**Bos taurus ST3GAL4 – ST3 beta-galactoside alpha-2,3-sialyltransferase 4 [A0A3Q1MGH3]**

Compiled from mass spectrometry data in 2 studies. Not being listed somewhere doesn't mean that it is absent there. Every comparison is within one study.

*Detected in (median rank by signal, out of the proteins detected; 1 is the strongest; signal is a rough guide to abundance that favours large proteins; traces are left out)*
  4-6 cell embryo — no. 710 of 1600 (1 study)
  8-12 cell embryo — no. 920 of 1600 (1 study)
  embryo — no. 1100 of 1700 (1 study)
  blastocyst — no. 1300 of 2000 (1 study)